**Ero1L – Ero1-like protein, Drosophila melanogaster**

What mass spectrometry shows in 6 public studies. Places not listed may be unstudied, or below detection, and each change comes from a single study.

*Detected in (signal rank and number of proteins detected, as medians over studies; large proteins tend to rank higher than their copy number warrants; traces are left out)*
- S2R+ cells: rank 1100 of 4200 (1 study)
- midgut: rank 1300 of 2400 (1 study)
- prepupa: rank 3500 of 6900 (1 study)
- larva: rank 3200 of 5100 (2 studies, 3100 to 3400)

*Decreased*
- dissected guts of adult male Drosophila melanogaster | P. entomophila infection (16 h) vs uninfected | 1.6-fold (n=5)
- dissected guts of adult female Drosophila melanogaster | P. entomophila infection (16 h) vs uninfected | 2.1-fold (n=5)

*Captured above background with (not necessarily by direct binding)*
- NeutrAvidin pull-downs of biotinylated proteins from fat body of Drosophila melanogaster larvae 6 h after wing imaginal disc ablation | Golgi Mgat2-TurboID vs cytosolic V5-TurboID labeling | 11-fold (n=3)
- NeutrAvidin pull-downs of biotinylated proteins from fat body of Drosophila melanogaster larvae 6 h after wing imaginal disc ablation | ER BirA*G3-ER vs cytosolic V5-TurboID labeling | 7-fold (n=3)
- NeutrAvidin pull-downs of biotinylated proteins from fat body of Drosophila melanogaster larvae 6 h after wing imaginal disc ablation | Golgi Mgat2-TurboID vs lacZ without TurboID | 3.9-fold (n=3)
- NeutrAvidin pull-downs of biotinylated proteins from fat body of Drosophila melanogaster larvae 0 h after wing imaginal disc ablation | Golgi Mgat2-TurboID vs cytosolic V5-TurboID labeling | 21-fold (n=3); this study has 3 more such comparisons